## Proteins of wild-type Methylomonas sp. DH-1 cells grown on methane (rows 1–399 of 798)

Methylomonas sp. DH-1 is a gammaproteobacterial methanotroph that uses methane as its carbon and energy source, assimilating the resulting formaldehyde through the ribulose monophosphate pathway. These whole-cell lysates come from the wild-type strain, which carries the native alanyl-tRNA synthetase (AlaRS). Cells were grown on methane in nitrate mineral salts medium, and cultures with and without added lactate (0.15 g/l) are combined here.

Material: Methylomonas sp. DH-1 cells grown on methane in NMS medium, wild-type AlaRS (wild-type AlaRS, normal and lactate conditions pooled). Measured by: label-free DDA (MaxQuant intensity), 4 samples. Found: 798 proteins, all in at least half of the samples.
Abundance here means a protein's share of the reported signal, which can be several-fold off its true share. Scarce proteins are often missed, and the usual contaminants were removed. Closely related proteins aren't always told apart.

| Rank | Gene | Description | Abundance (%) |
| --- | --- | --- | --- |
| 1 | AYM39_19765 | Methane monooxygenase/ammonia monooxygenase subunit B | 14 |
| 2 | groEL | 60 kDa chaperonin | 3.4 |
| 3 | AYM39_02740 | 3-hexulose-6-phosphate synthase | 3 |
| 4 | rplL | 50S ribosomal protein L7/L12 | 2.8 |
| 5 | glnA | Glutamine synthetase | 2.5 |
| 6 | pfp | Pyrophosphate--fructose 6-phosphate 1-phosphotransferase | 2.1 |
| 7 | rpsA | 30S ribosomal protein S1 | 2.1 |
| 8 | AYM39_20205 | Alkyl hydroperoxide reductase C | 1.7 |
| 9 | AYM39_19775 | Methane monooxygenase/ammonia monooxygenase subunit C | 1.6 |
| 10 | rplA | 50S ribosomal protein L1 | 1.5 |
| 11 | AYM39_02485 | Uncharacterized protein | 1.4 |
| 12 | rpoB | DNA-directed RNA polymerase subunit beta | 1.4 |
| 13 | pnp | Polyribonucleotide nucleotidyltransferase | 1.3 |
| 14 | ilvC | Ketol-acid reductoisomerase (NADP(+)) | 1.3 |
| 15 | nqrA | Na(+)-translocating NADH-quinone reductase subunit A | 1.2 |
| 16 | rpoC | DNA-directed RNA polymerase subunit beta | 1.2 |
| 17 | rplD | 50S ribosomal protein L4 | 1.1 |
| 18 | atpD | ATP synthase subunit beta | 1.1 |
| 19 | rpsJ | 30S ribosomal protein S10 | 0.95 |
| 20 | AYM39_16390 | Uncharacterized protein | 0.88 |
| 21 | rpsG | 30S ribosomal protein S7 | 0.88 |
| 22 | AYM39_08420 | Vitamin B12-dependent ribonucleotide reductase | 0.86 |
| 23 | atpA | ATP synthase subunit alpha | 0.86 |
| 24 | AYM39_09735 | TPR_REGION domain-containing protein | 0.86 |
| 25 | rpsD | 30S ribosomal protein S4 | 0.85 |
| 26 | rpoA | DNA-directed RNA polymerase subunit alpha | 0.84 |
| 27 | AYM39_03180 | Exosortase | 0.75 |
| 28 | rplE | 50S ribosomal protein L5 | 0.75 |
| 29 | rpsM | 30S ribosomal protein S13 | 0.71 |
| 30 | AYM39_09880 | Nitrite reductase | 0.66 |
| 31 | aceE | Pyruvate dehydrogenase E1 component | 0.65 |
| 32 | rplF | 50S ribosomal protein L6 | 0.65 |
| 33 | rpmC | 50S ribosomal protein L29 | 0.64 |
| 34 | AYM39_11975 | Histone | 0.62 |
| 35 | AYM39_16985 | Peptidylprolyl isomerase | 0.62 |
| 36 | AYM39_12740 | Glutamate synthase large subunit | 0.61 |
| 37 | AYM39_17005 | Formate dehydrogenase | 0.6 |
| 38 | AYM39_06015 | Uncharacterized protein | 0.58 |
| 39 | AYM39_08555 | Aldehyde-activating protein | 0.58 |
| 40 | AYM39_02470 | 3-hexulose-6-phosphate synthase | 0.57 |
| 41 | rpsF | 30S ribosomal protein S6 | 0.56 |
| 42 | rplI | 50S ribosomal protein L9 | 0.55 |
| 43 | rpsL | 30S ribosomal protein S12 | 0.51 |
| 44 | rplN | 50S ribosomal protein L14 | 0.51 |
| 45 | rplS | 50S ribosomal protein L19 | 0.5 |
| 46 | AYM39_18755 | Probable phosphoketolase | 0.48 |
| 47 | rplW | 50S ribosomal protein L23 | 0.45 |
| 48 | rplV | 50S ribosomal protein L22 | 0.45 |
| 49 | rpsI | 30S ribosomal protein S9 | 0.45 |
| 50 | rplC | 50S ribosomal protein L3 | 0.43 |
| 51 | rplX | 50S ribosomal protein L24 | 0.42 |
| 52 | AYM39_19880 | Peptidase S41 | 0.42 |
| 53 | AYM39_16115 | Peptidylprolyl isomerase | 0.42 |
| 54 | AYM39_03125 | TonB-dependent receptor | 0.41 |
| 55 | AYM39_15615 | Methanol dehydrogenase | 0.4 |
| 56 | dnaK | Chaperone protein DnaK | 0.39 |
| 57 | rpsP | 30S ribosomal protein S16 | 0.39 |
| 58 | secD | Protein translocase subunit SecD | 0.38 |
| 59 | tig | Trigger factor | 0.38 |
| 60 | pepA | Probable cytosol aminopeptidase | 0.37 |
| 61 | nqrF | Na(+)-translocating NADH-quinone reductase subunit F | 0.37 |
| 62 | rho | Transcription termination factor Rho | 0.36 |
| 63 | rpsC | 30S ribosomal protein S3 | 0.36 |
| 64 | AYM39_06705 | Pyruvate kinase | 0.36 |
| 65 | rplR | 50S ribosomal protein L18 | 0.36 |
| 66 | rplQ | 50S ribosomal protein L17 | 0.35 |
| 67 | rpsH | 30S ribosomal protein S8 | 0.35 |
| 68 | rpsB | 30S ribosomal protein S2 | 0.32 |
| 69 | AYM39_21655 | Uncharacterized protein | 0.32 |
| 70 | nqrC | Na(+)-translocating NADH-quinone reductase subunit C | 0.32 |
| 71 | rpsQ | 30S ribosomal protein S17 | 0.31 |
| 72 | AYM39_01120 | PEP-CTERM sorting domain-containing protein | 0.3 |
| 73 | hflB | ATP-dependent zinc metalloprotease FtsH | 0.3 |
| 74 | cpsB | Mannose-1-phosphate guanylyltransferase | 0.3 |
| 75 | AYM39_11990 | Dihydrolipoyllysine-residue succinyltransferase component of 2-oxoglutarate dehydrogenase complex | 0.29 |
| 76 | AYM39_17000 | Formate dehydrogenase | 0.29 |
| 77 | AYM39_13270 | Protein HflK | 0.29 |
| 78 | rpsR | 30S ribosomal protein S18 | 0.28 |
| 79 | glgC | Glucose-1-phosphate adenylyltransferase | 0.28 |
| 80 | rplK | 50S ribosomal protein L11 | 0.28 |
| 81 | AYM39_08175 | Cytochrome c oxidase subunit 2 | 0.27 |
| 82 | AYM39_11725 | Uncharacterized protein | 0.27 |
| 83 | rplJ | 50S ribosomal protein L10 | 0.26 |
| 84 | rpoZ | DNA-directed RNA polymerase subunit omega | 0.26 |
| 85 | rpsU | 30S ribosomal protein S21 | 0.24 |
| 86 | rplP | 50S ribosomal protein L16 | 0.24 |
| 87 | AYM39_15595 | AAA family ATPase | 0.24 |
| 88 | pheT | Phenylalanine--tRNA ligase beta subunit | 0.23 |
| 89 | guaB | Inosine-5-monophosphate dehydrogenase | 0.22 |
| 90 | AYM39_19095 | Uncharacterized protein | 0.22 |
| 91 | AYM39_01590 | Copper oxidase | 0.22 |
| 92 | AYM39_14685 | Uncharacterized protein | 0.21 |
| 93 | AYM39_05110 | Protein-export membrane protein SecG | 0.21 |
| 94 | rplY | 50S ribosomal protein L25 | 0.21 |
| 95 | rplU | 50S ribosomal protein L21 | 0.21 |
| 96 | hslU | ATP-dependent protease ATPase subunit HslU | 0.2 |
| 97 | ftsH | ATP-dependent zinc metalloprotease FtsH | 0.2 |
| 98 | secA | Protein translocase subunit SecA | 0.2 |
| 99 | rplT | 50S ribosomal protein L20 | 0.19 |
| 100 | AYM39_12235 | Pyruvate, phosphate dikinase | 0.19 |
| 101 | AYM39_09890 | Phenazine biosynthesis protein PhzF | 0.19 |
| 102 | htpG | Chaperone protein HtpG | 0.19 |
| 103 | AYM39_11740 | Uncharacterized protein | 0.19 |
| 104 | AYM39_11730 | Carrier domain-containing protein | 0.19 |
| 105 | tuf | Elongation factor Tu | 0.19 |
| 106 | AYM39_14335 | Ammonium transporter | 0.18 |
| 107 | clpP | ATP-dependent Clp protease proteolytic subunit | 0.18 |
| 108 | rpsK | 30S ribosomal protein S11 | 0.18 |
| 109 | AYM39_18075 | Uncharacterized protein | 0.18 |
| 110 | AYM39_09970 | Periplasmic serine endoprotease DegP-like | 0.17 |
| 111 | rplM | 50S ribosomal protein L13 | 0.17 |
| 112 | AYM39_12745 | Sulfite reductase subunit alpha | 0.17 |
| 113 | AYM39_02755 | Uncharacterized protein | 0.17 |
| 114 | rpsE | 30S ribosomal protein S5 | 0.17 |
| 115 | AYM39_16220 | Acetolactate synthase | 0.17 |
| 116 | AYM39_09195 | Type I-F CRISPR-associated protein Csy3 | 0.17 |
| 117 | AYM39_14370 | Uncharacterized protein | 0.16 |
| 118 | AYM39_14845 | Alpha-E domain-containing protein | 0.16 |
| 119 | AYM39_14805 | TPR_REGION domain-containing protein | 0.16 |
| 120 | AYM39_13265 | Protein HflC | 0.16 |
| 121 | alaS | Alanine--tRNA ligase | 0.16 |
| 122 | AYM39_11600 | CRISPR-associated protein | 0.15 |
| 123 | rne | Ribonuclease E | 0.15 |
| 124 | nqrB | Na(+)-translocating NADH-quinone reductase subunit B | 0.15 |
| 125 | pheS | Phenylalanine--tRNA ligase alpha subunit | 0.15 |
| 126 | zwf | Glucose-6-phosphate 1-dehydrogenase | 0.15 |
| 127 | atpG | ATP synthase gamma chain | 0.15 |
| 128 | AYM39_11380 | Lipopolysaccharide biosynthesis protein | 0.15 |
| 129 | accA | Acetyl-coenzyme A carboxylase carboxyl transferase subunit alpha | 0.14 |
| 130 | AYM39_08700 | Oxaloacetate decarboxylase | 0.14 |
| 131 | AYM39_08385 | Malyl-CoA lyase | 0.14 |
| 132 | AYM39_00640 | Dihydrolipoyl dehydrogenase | 0.14 |
| 133 | sucA | Oxoglutarate dehydrogenase (succinyl-transferring) | 0.14 |
| 134 | AYM39_19090 | Copper oxidase | 0.14 |
| 135 | AYM39_03215 | Biopolymer transporter ExbB | 0.14 |
| 136 | AYM39_06770 | Biotin carboxylase | 0.14 |
| 137 | glgB | 1,4-alpha-glucan branching enzyme GlgB | 0.14 |
| 138 | AYM39_00695 | Cytochrome c1 | 0.13 |
| 139 | AYM39_01130 | TonB-dependent receptor | 0.13 |
| 140 | lon | Lon protease | 0.13 |
| 141 | AYM39_17480 | Flagellin | 0.12 |
| 142 | AYM39_14840 | Uncharacterized protein | 0.12 |
| 143 | rplO | 50S ribosomal protein L15 | 0.12 |
| 144 | AYM39_07860 | DNA repair protein | 0.12 |
| 145 | AYM39_01115 | Uncharacterized protein | 0.12 |
| 146 | AYM39_03210 | Biopolymer transporter ExbD | 0.12 |
| 147 | AYM39_17015 | Formate dehydrogenase | 0.12 |
| 148 | AYM39_14495 | Bacterioferritin | 0.11 |
| 149 | AYM39_14850 | Uncharacterized protein | 0.11 |
| 150 | AYM39_02480 | Transketolase | 0.11 |
| 151 | infB | Translation initiation factor IF-2 | 0.11 |
| 152 | nusA | Transcription termination/antitermination protein NusA | 0.11 |
| 153 | AYM39_20050 | UDP-glucose 6-dehydrogenase | 0.11 |
| 154 | AYM39_20080 | Flagellar motor protein MotB | 0.11 |
| 155 | grpE | Protein GrpE | 0.11 |
| 156 | AYM39_14835 | IMP dehydrogenase | 0.1 |
| 157 | AYM39_19375 | Acetyltransferase component of pyruvate dehydrogenase complex | 0.1 |
| 158 | AYM39_03205 | Uncharacterized protein | 0.1 |
| 159 | AYM39_06870 | TPR_21 domain-containing protein | 0.1 |
| 160 | AYM39_09635 | Chemotaxis protein | 0.099 |
| 161 | rpmA | 50S ribosomal protein L27 | 0.098 |
| 162 | AYM39_11735 | Carrier domain-containing protein | 0.098 |
| 163 | AYM39_02375 | Enzyme of heme biosynthesis | 0.098 |
| 164 | AYM39_21285 | AAA_23 domain-containing protein | 0.097 |
| 165 | AYM39_12985 | Vi polysaccharide biosynthesis protein VipA/TviB | 0.095 |
| 166 | AYM39_12085 | Sporulation protein | 0.094 |
| 167 | atpH | ATP synthase subunit delta | 0.094 |
| 168 | atpC | ATP synthase epsilon chain | 0.092 |
| 169 | AYM39_15570 | MxaK protein | 0.091 |
| 170 | AYM39_14405 | Alpha-1,4 glucan phosphorylase | 0.091 |
| 171 | rpmB | 50S ribosomal protein L28 | 0.09 |
| 172 | AYM39_11700 | Uncharacterized protein | 0.09 |
| 173 | nusG | Transcription termination/antitermination protein NusG | 0.089 |
| 174 | AYM39_14340 | Transcriptional regulator | 0.089 |
| 175 | AYM39_19690 | ClpV1 family T6SS ATPase | 0.088 |
| 176 | pyrH | Uridylate kinase | 0.088 |
| 177 | AYM39_03115 | PKHD-type hydroxylase AYM39_03115 | 0.085 |
| 178 | AYM39_21080 | FlgO domain-containing protein | 0.085 |
| 179 | glmM | Phosphoglucosamine mutase | 0.083 |
| 180 | AYM39_12990 | TetR family transcriptional regulator | 0.082 |
| 181 | AYM39_16225 | Acetolactate synthase | 0.081 |
| 182 | AYM39_09675 | Uncharacterized protein | 0.08 |
| 183 | AYM39_22110 | Uncharacterized protein | 0.08 |
| 184 | AYM39_06290 | Efflux transporter periplasmic adaptor subunit | 0.079 |
| 185 | pntA | NAD(P) transhydrogenase subunit alpha | 0.078 |
| 186 | glmU | Bifunctional protein GlmU | 0.076 |
| 187 | AYM39_03090 | Formylmethanofuran dehydrogenase subunit B | 0.074 |
| 188 | AYM39_01985 | Thioredoxin | 0.073 |
| 189 | AYM39_18915 | Oxoglutarate dehydrogenase (succinyl-transferring) | 0.071 |
| 190 | AYM39_08435 |  | 0.071 |
| 191 | AYM39_05880 | Uncharacterized protein | 0.07 |
| 192 | atpF | ATP synthase subunit b | 0.07 |
| 193 | rpoD | RNA polymerase sigma factor RpoD | 0.07 |
| 194 | AYM39_11210 | Protein HflC | 0.067 |
| 195 | AYM39_14345 | Uncharacterized protein | 0.066 |
| 196 | AYM39_15610 | Methanol oxidation system protein MoxJ | 0.065 |
| 197 | AYM39_11205 | Protein HflK | 0.065 |
| 198 | prs | Ribose-phosphate pyrophosphokinase | 0.065 |
| 199 | plsX | Phosphate acyltransferase | 0.065 |
| 200 | AYM39_21570 | Uncharacterized protein | 0.063 |
| 201 | fbp | Fructose-1,6-bisphosphatase class 1 | 0.063 |
| 202 | AYM39_09370 | Succinate dehydrogenase flavoprotein subunit | 0.062 |
| 203 | gyrA | DNA gyrase subunit A | 0.061 |
| 204 | AYM39_02435 | Delta-aminolevulinic acid dehydratase | 0.06 |
| 205 | AYM39_00215 | Uncharacterized protein | 0.059 |
| 206 | nqrD | Na(+)-translocating NADH-quinone reductase subunit D | 0.059 |
| 207 | ffh | Signal recognition particle protein | 0.059 |
| 208 | rdgC | Recombination-associated protein RdgC | 0.058 |
| 209 | ppc | Phosphoenolpyruvate carboxylase | 0.058 |
| 210 | AYM39_15750 | Cobyric acid synthase | 0.058 |
| 211 | AYM39_19740 | Type VI secretion protein | 0.057 |
| 212 | fhs | Formate--tetrahydrofolate ligase | 0.056 |
| 213 | AYM39_19895 | Sulfurtransferase | 0.056 |
| 214 | AYM39_21630 | Histone | 0.055 |
| 215 | AYM39_01970 | Histidine kinase | 0.054 |
| 216 | yidC | Membrane protein insertase YidC | 0.054 |
| 217 | gltA | Citrate synthase | 0.054 |
| 218 | AYM39_01230 | TonB-dependent receptor | 0.053 |
| 219 | AYM39_18335 | Glycosyl hydrolase family 15 | 0.053 |
| 220 | AYM39_16995 | NADH dehydrogenase I subunit E | 0.053 |
| 221 | AYM39_20165 | Uncharacterized protein | 0.052 |
| 222 | AYM39_06690 | Uncharacterized protein | 0.052 |
| 223 | AYM39_14795 | Exosortase | 0.051 |
| 224 | AYM39_03085 | Formylmethanofuran dehydrogenase subunit A | 0.051 |
| 225 | pal | Peptidoglycan-associated protein | 0.051 |
| 226 | AYM39_14330 | Transcriptional regulator | 0.051 |
| 227 | AYM39_11705 | ABC transporter | 0.051 |
| 228 | AYM39_14250 | Uncharacterized protein | 0.05 |
| 229 | AYM39_10805 | Type II secretion system core protein G | 0.05 |
| 230 | AYM39_08820 | DUF2760 domain-containing protein | 0.049 |
| 231 | AYM39_09885 | Nitrite reductase small subunit | 0.049 |
| 232 | AYM39_09125 | Uncharacterized protein | 0.047 |
| 233 | AYM39_17980 | Uncharacterized protein | 0.047 |
| 234 | AYM39_18035 | Uncharacterized protein | 0.047 |
| 235 | AYM39_03120 | Peptidase | 0.047 |
| 236 | AYM39_04490 | Type I secretion protein TolC | 0.047 |
| 237 | AYM39_09185 | Type I-F CRISPR-associated protein Csy1 | 0.047 |
| 238 | AYM39_14995 | Flagellar motor protein MotB | 0.046 |
| 239 | pstB | Phosphate import ATP-binding protein PstB | 0.045 |
| 240 | deaD | ATP-dependent RNA helicase DeaD | 0.044 |
| 241 | pdxJ | Pyridoxine 5-phosphate synthase | 0.042 |
| 242 | AYM39_00205 | Uncharacterized protein | 0.042 |
| 243 | AYM39_19745 | Type IV secretion protein DotU | 0.041 |
| 244 | AYM39_02035 | Ribonuclease G | 0.041 |
| 245 | uvrA | UvrABC system protein A | 0.041 |
| 246 | AYM39_06160 | ABC transporter | 0.041 |
| 247 | dxs | 1-deoxy-D-xylulose-5-phosphate synthase | 0.04 |
| 248 | AYM39_05905 | FAD-linked oxidase | 0.039 |
| 249 | mreB | Cell shape-determining protein MreB | 0.039 |
| 250 | AYM39_03790 | 4-alpha-glucanotransferase | 0.039 |
| 251 | AYM39_13975 | ATPase_AAA_core domain-containing protein | 0.039 |
| 252 | AYM39_10085 | Chemotaxis protein | 0.039 |
| 253 | AYM39_09485 | Phosphate starvation-inducible protein PhoH | 0.038 |
| 254 | AYM39_06765 | Biotin carboxyl carrier protein of acetyl-CoA carboxylase | 0.038 |
| 255 | AYM39_01090 | Uncharacterized protein | 0.038 |
| 256 | AYM39_01105 | Uncharacterized protein | 0.037 |
| 257 | AYM39_03185 | Uncharacterized protein | 0.037 |
| 258 | acpP | Acyl carrier protein | 0.037 |
| 259 | AYM39_15425 | Dihydroorotate dehydrogenase | 0.036 |
| 260 | AYM39_05505 | Bacterioferritin | 0.036 |
| 261 | AYM39_17055 | Uncharacterized protein | 0.036 |
| 262 | AYM39_15705 | Methylenetetrahydromethanopterin dehydrogenase | 0.036 |
| 263 | AYM39_20075 | Exosortase | 0.036 |
| 264 | AYM39_14700 | Chromosome segregation protein SMC | 0.035 |
| 265 | AYM39_18920 | Dihydrolipoamide acetyltransferase component of pyruvate dehydrogenase complex | 0.035 |
| 266 | AYM39_18990 | Agmatine deiminase | 0.035 |
| 267 | AYM39_19220 | Pyruvate carboxylase subunit B | 0.035 |
| 268 | glyS | Glycine--tRNA ligase beta subunit | 0.034 |
| 269 | AYM39_01085 | Copper resistance protein CopC | 0.034 |
| 270 | rsfS | Ribosomal silencing factor RsfS | 0.034 |
| 271 | AYM39_05000 | Uncharacterized protein | 0.034 |
| 272 | AYM39_19770 | Methane monooxygenase/ammonia monooxygenase subunit A | 0.034 |
| 273 | AYM39_00875 | Uncharacterized protein | 0.034 |
| 274 | trkA | Trk system potassium uptake protein TrkA | 0.034 |
| 275 | AYM39_09435 | Chemotaxis protein | 0.033 |
| 276 | hisZ | ATP phosphoribosyltransferase regulatory subunit | 0.033 |
| 277 | AYM39_14615 | Nitroreductase domain-containing protein | 0.033 |
| 278 | AYM39_00690 | Cytochrome b | 0.033 |
| 279 | secY | Protein translocase subunit SecY | 0.033 |
| 280 | AYM39_14450 | Plug domain-containing protein | 0.032 |
| 281 | thiC | Phosphomethylpyrimidine synthase | 0.032 |
| 282 | AYM39_21055 | Phosphate transport system permease protein PstA | 0.032 |
| 283 | AYM39_01560 | Cytochrome C | 0.032 |
| 284 | clpX | ATP-dependent Clp protease ATP-binding subunit ClpX | 0.031 |
| 285 | yajC | Sec translocon accessory complex subunit YajC | 0.031 |
| 286 | AYM39_15580 | Uncharacterized protein | 0.031 |
| 287 | AYM39_10365 | Uncharacterized protein | 0.031 |
| 288 | AYM39_16045 | Type III-B CRISPR module RAMP protein Cmr4 | 0.03 |
| 289 | AYM39_14005 | ABC transporter | 0.029 |
| 290 | tatA | Sec-independent protein translocase protein TatA | 0.028 |
| 291 | AYM39_20630 | Flagellar motor protein MotA | 0.028 |
| 292 | ilvE | Branched-chain-amino-acid aminotransferase | 0.028 |
| 293 | secF | Protein-export membrane protein SecF | 0.028 |
| 294 | AYM39_03080 | Uncharacterized protein | 0.028 |
| 295 | AYM39_11020 | Ferrous iron transport protein B | 0.028 |
| 296 | AYM39_08590 | Uncharacterized protein | 0.027 |
| 297 | AYM39_13985 | Adenylosuccinate lyase | 0.027 |
| 298 | AYM39_08935 | Translation initiation factor IF-3 | 0.026 |
| 299 | AYM39_01615 | Uncharacterized protein | 0.026 |
| 300 | parC | DNA topoisomerase 4 subunit A | 0.026 |
| 301 | AYM39_00430 | Endopeptidase La | 0.026 |
| 302 | AYM39_06935 | Cell division protein ZipA | 0.025 |
| 303 | erpA | Iron-sulfur cluster insertion protein ErpA | 0.025 |
| 304 | AYM39_03785 | Glycoside hydrolase | 0.025 |
| 305 | AYM39_19400 | SmpA_OmlA domain-containing protein | 0.025 |
| 306 | AYM39_17085 | Cation transporter | 0.025 |
| 307 | AYM39_01040 | Cobalamin biosynthesis protein CobN | 0.025 |
| 308 | AYM39_12120 | FAD:protein FMN transferase | 0.025 |
| 309 | proA | Gamma-glutamyl phosphate reductase | 0.024 |
| 310 | AYM39_16200 | Transcriptional regulator | 0.024 |
| 311 | AYM39_19730 | Type VI secretion protein | 0.024 |
| 312 | folE | GTP cyclohydrolase 1 | 0.024 |
| 313 | AYM39_09375 | Succinate dehydrogenase iron-sulfur subunit | 0.024 |
| 314 | AYM39_15605 | Cytochrome C | 0.024 |
| 315 | AYM39_17565 | TPR_REGION domain-containing protein | 0.023 |
| 316 | AYM39_17655 | Uncharacterized protein | 0.023 |
| 317 | purL | Phosphoribosylformylglycinamidine synthase | 0.023 |
| 318 | purF | Amidophosphoribosyltransferase | 0.023 |
| 319 | AYM39_17095 | Transporter | 0.023 |
| 320 | AYM39_20160 | Alpha/beta hydrolase | 0.023 |
| 321 | ppk | Polyphosphate kinase | 0.023 |
| 322 | AYM39_16750 | Fructose-6-phosphate aldolase | 0.023 |
| 323 | accD | Acetyl-coenzyme A carboxylase carboxyl transferase subunit beta | 0.023 |
| 324 | rhlB | ATP-dependent RNA helicase RhlB | 0.023 |
| 325 | AYM39_21290 | AAA domain-containing protein | 0.023 |
| 326 | lysS | Lysine--tRNA ligase | 0.022 |
| 327 | rpe | Ribulose-phosphate 3-epimerase | 0.022 |
| 328 | AYM39_15565 | MxaL protein | 0.022 |
| 329 | AYM39_14605 | TPR_REGION domain-containing protein | 0.022 |
| 330 | AYM39_10210 | Thiol:disulfide interchange protein | 0.022 |
| 331 | ftsY | Signal recognition particle receptor FtsY | 0.022 |
| 332 | AYM39_14800 | Sugar transporter | 0.022 |
| 333 | AYM39_09190 | Type I-F CRISPR-associated protein Csy2 | 0.022 |
| 334 | AYM39_13085 | SH3b domain-containing protein | 0.021 |
| 335 | AYM39_01855 | Periplasmic serine endoprotease DegP-like | 0.021 |
| 336 | hisG | ATP phosphoribosyltransferase | 0.021 |
| 337 | ubiD | 3-octaprenyl-4-hydroxybenzoate carboxy-lyase | 0.02 |
| 338 | AYM39_21650 | Uncharacterized protein | 0.02 |
| 339 | AYM39_22670 | Kfra protein | 0.02 |
| 340 | AYM39_11860 | Heat-shock protein Hsp20 | 0.02 |
| 341 | rnd | Ribonuclease D | 0.02 |
| 342 | AYM39_15585 | MxaS protein | 0.02 |
| 343 | ffsA | Formylmethanofuran--tetrahydromethanopterin formyltransferase | 0.02 |
| 344 | AYM39_21060 | Phosphate ABC transporter permease | 0.02 |
| 345 | tolQ | Tol-Pal system protein TolQ | 0.02 |
| 346 | AYM39_03165 | ABC transporter substrate-binding protein | 0.02 |
| 347 | glnG | DNA-binding transcriptional regulator NtrC | 0.02 |
| 348 | AYM39_19270 | Cellulose synthase | 0.02 |
| 349 | AYM39_08890 | Alanine dehydrogenase | 0.02 |
| 350 | AYM39_13140 | Cytochrome c domain-containing protein | 0.02 |
| 351 | AYM39_12685 | Zinc metalloprotease | 0.019 |
| 352 | hisD | Histidinol dehydrogenase | 0.019 |
| 353 | AYM39_06660 | DNA mismatch repair protein MutS | 0.019 |
| 354 | hisB | Imidazoleglycerol-phosphate dehydratase | 0.019 |
| 355 | AYM39_15430 | Pyruvate-flavodoxin oxidoreductase | 0.019 |
| 356 | AYM39_03190 | TonB-dependent receptor | 0.019 |
| 357 | AYM39_06945 | Signal peptidase I | 0.019 |
| 358 | AYM39_21280 | PAPS_reduct domain-containing protein | 0.019 |
| 359 | AYM39_01350 | Uncharacterized protein | 0.019 |
| 360 | AYM39_03535 | Chromosome segregation protein SMC | 0.018 |
| 361 | argH | Argininosuccinate lyase | 0.018 |
| 362 | AYM39_07085 | Energy transducer TonB | 0.018 |
| 363 | AYM39_15685 | Transcriptional regulator | 0.018 |
| 364 | AYM39_22405 | AAA_31 domain-containing protein | 0.018 |
| 365 | AYM39_03495 | Uncharacterized protein | 0.018 |
| 366 | AYM39_03175 | Uncharacterized protein | 0.017 |
| 367 | AYM39_00170 | Uncharacterized protein | 0.017 |
| 368 | gmd | GDP-mannose 4,6-dehydratase | 0.017 |
| 369 | AYM39_19350 | Outer membrane lipid asymmetry maintenance protein MlaD | 0.017 |
| 370 | AYM39_19665 | Type VI secretion protein ImpA | 0.017 |
| 371 | AYM39_16055 | GGDEF domain-containing protein | 0.017 |
| 372 | AYM39_08190 | Cytochrome aa3 subunit 3 | 0.017 |
| 373 | ftsZ | Cell division protein FtsZ | 0.017 |
| 374 | dsbD | Thiol:disulfide interchange protein DsbD | 0.017 |
| 375 | AYM39_05900 | Autotransporter domain-containing protein | 0.016 |
| 376 | AYM39_15900 | Thioredoxin reductase | 0.016 |
| 377 | fusA | Elongation factor G | 0.016 |
| 378 | AYM39_03650 | D-3-phosphoglycerate dehydrogenase | 0.016 |
| 379 | AYM39_03040 | Uncharacterized protein | 0.016 |
| 380 | ribH | 6,7-dimethyl-8-ribityllumazine synthase | 0.016 |
| 381 | AYM39_03800 | Methanol dehydrogenase | 0.016 |
| 382 | AYM39_16035 | Uncharacterized protein | 0.016 |
| 383 | AYM39_20905 | NADH dehydrogenase | 0.016 |
| 384 | hldE | Bifunctional protein HldE | 0.015 |
| 385 | AYM39_05840 | MxaD protein | 0.015 |
| 386 | AYM39_04275 | HTH cro/C1-type domain-containing protein | 0.015 |
| 387 | AYM39_06755 | Redoxin | 0.015 |
| 388 | AYM39_18905 | Peptidase M48 | 0.015 |
| 389 | AYM39_05465 | Endopeptidase La | 0.015 |
| 390 | AYM39_02380 | Heme biosynthesis protein HemY | 0.015 |
| 391 | ihfA | Integration host factor subunit alpha | 0.015 |
| 392 | AYM39_03220 | TonB_C domain-containing protein | 0.015 |
| 393 | AYM39_19750 | Type VI secretion protein | 0.014 |
| 394 | AYM39_16830 | Uncharacterized protein | 0.014 |
| 395 | hfq | RNA-binding protein Hfq | 0.014 |
| 396 | AYM39_18450 |  | 0.014 |
| 397 | AYM39_11720 | MbtH domain-containing protein | 0.014 |
| 398 | AYM39_18965 | Peptidase S49 | 0.014 |
| 399 | mraZ | Transcriptional regulator MraZ | 0.014 |

Subunit B of the particulate methane monooxygenase, the membrane enzyme that oxidizes methane to methanol, leads the list, with subunit C also high. Two 3-hexulose-6-phosphate synthases, the first enzyme of formaldehyde fixation by the ribulose monophosphate pathway, rank highly alongside pyrophosphate-dependent phosphofructokinase, phosphoketolase and formate dehydrogenase, which fits a methane-fed cell. Ribosomal proteins, RNA polymerase subunits and GroEL make up most of the remaining top entries.